# 5-Hydroxyindole

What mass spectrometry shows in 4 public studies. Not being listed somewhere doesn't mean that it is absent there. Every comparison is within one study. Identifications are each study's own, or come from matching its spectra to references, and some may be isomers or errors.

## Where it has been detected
urine (Homo sapiens) [1 study]
urine (Mus musculus with Bacteroides thetaiotaomicron with Collinsella aerofaciens with Eubacterium rectale with Parabacteroides distasonis with Edwardsiella tarda) [1 study]
urine (Mus musculus with Bacteroides thetaiotaomicron with Collinsella aerofaciens with Eubacterium rectale with Parabacteroides distasonis with Edwardsiella tarda with Clostridium sporogenes) [1 study]
urine (Mus musculus with Anaerostipes sp.) [1 study]
urine (Mus musculus with Citrobacter portucalensis) [1 study]
blood serum (Mus musculus with Bacteroides thetaiotaomicron with Collinsella aerofaciens with Eubacterium rectale with Parabacteroides distasonis with Edwardsiella tarda) [1 study]
urine (Mus musculus with Bacteroides thetaiotaomicron) [1 study]
blood serum (Mus musculus) [1 study]
blood plasma (Rattus norvegicus) [1 study]

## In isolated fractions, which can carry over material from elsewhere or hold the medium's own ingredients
cultured cells, culture medium (Eggerthella lenta) [1 study]

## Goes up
conventional microbiota vs germ-free, in cecal contents of adult male Swiss Webster mice: 6-fold (n=3)
conventional microbiota vs germ-free, in feces of adult male Swiss Webster mice: 6.2-fold (n=3)
five-member bacterial community vs germ-free, in urine of adult male Swiss Webster mice: 16-fold (n=3)
six-member bacterial community vs germ-free, in urine of adult male Swiss Webster mice: 13-fold (n=3)
conventional microbiota vs germ-free, in urine of adult male Swiss Webster mice: 35-fold (n=3)
Bacteroides thetaiotaomicron mono-colonization vs germ-free, in urine of adult male Swiss Webster mice: 98-fold (n=3)